rho4 – GTP-binding protein rho4, Schizosaccharomyces pombe

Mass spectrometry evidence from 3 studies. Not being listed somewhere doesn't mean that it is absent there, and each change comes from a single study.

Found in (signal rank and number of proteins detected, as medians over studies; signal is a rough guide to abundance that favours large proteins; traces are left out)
cultured cells; no. 2200 of 3600 (1 study)

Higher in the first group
phosphate-free medium for 4 h vs before starvation [Schizosaccharomyces pombe whole-cell lysates]: 1.5×
phosphate-free medium for 8 h vs before starvation [Schizosaccharomyces pombe whole-cell lysates]: 1.7×
phosphate-free medium for 12 h vs before starvation [Schizosaccharomyces pombe whole-cell lysates]: 1.6×
phosphate-free medium for 24 h vs before starvation [Schizosaccharomyces pombe whole-cell lysates]: 1.6×
phosphate starvation for 12 h vs phosphate-replete medium [culture medium of Schizosaccharomyces pombe cells grown in defined synthetic medium for 12 h]: 2.7× (n=3)